## Hydroxyasparagine

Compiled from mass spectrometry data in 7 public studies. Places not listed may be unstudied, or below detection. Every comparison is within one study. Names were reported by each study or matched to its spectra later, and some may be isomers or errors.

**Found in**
- blood plasma (Homo sapiens); 4 studies
- blood plasma (Mus musculus); 2 studies
- MDCK cells (Canis lupus familiaris); 1 study
- blood serum (Homo sapiens); 1 study
- blood serum (Homo sapiens with Plasmodium falciparum); 1 study
- urine (Homo sapiens); 1 study